**Danio rerio apmap Adipocyte plasma membrane-associated protein**

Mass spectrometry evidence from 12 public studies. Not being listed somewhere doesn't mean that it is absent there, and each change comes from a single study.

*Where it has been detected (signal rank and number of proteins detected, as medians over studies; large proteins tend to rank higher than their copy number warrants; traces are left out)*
- ventricle: #470 of 5000 (1 study)
- liver: #690 of 5200 (1 study)
- atrium: #700 of 5300 (1 study)
- PAC2 cells: #960 of 6400 (1 study)
- gastrointestinal tract: #700 of 1700 (1 study)
- brain: #500 of 800 (1 study)
- retina: #650 of 1300 (1 study)
- larva: #1100 of 3500 (2 studies, 510 to 1800)
- sperm: #1700 of 4700 (1 study)
- embryo: #2100 of 5700 (2 studies, 1300 to 2900)
- larval trunk: #3600 of 5700 (1 study)